# PA1750 (Phospho-2-dehydro-3-deoxyheptonate aldolase), Pseudomonas aeruginosa [Q9I2Y7]

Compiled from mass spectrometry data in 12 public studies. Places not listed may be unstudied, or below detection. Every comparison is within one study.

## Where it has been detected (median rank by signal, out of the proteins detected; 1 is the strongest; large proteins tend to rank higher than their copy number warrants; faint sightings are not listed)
* cultured cells (Pseudomonas aeruginosa with Pseudomonas phage phiKZ): rank 460 of 3000 (2 studies, 320 to 610)
* cultured cells (Pseudomonas aeruginosa with Pseudomonas phage WCHPA-P1): rank 540 of 3400 (1 study)
* cultured cells: rank 650 of 2800 (9 studies, middle half 510 to 820)
* intracellular in epithelial cells (Pseudomonas aeruginosa with Homo sapiens): rank 920 of 4200 (1 study)

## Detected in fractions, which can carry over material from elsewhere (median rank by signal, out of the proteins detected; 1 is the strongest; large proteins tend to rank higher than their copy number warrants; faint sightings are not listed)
* cultured cells, soluble fraction: rank 320 of 2200 (1 study)

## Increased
* oxaborole-resistant mutant 11 vs wild type [Pseudomonas aeruginosa cultured in LB medium to early stationary phase]: 1.5x (n=4)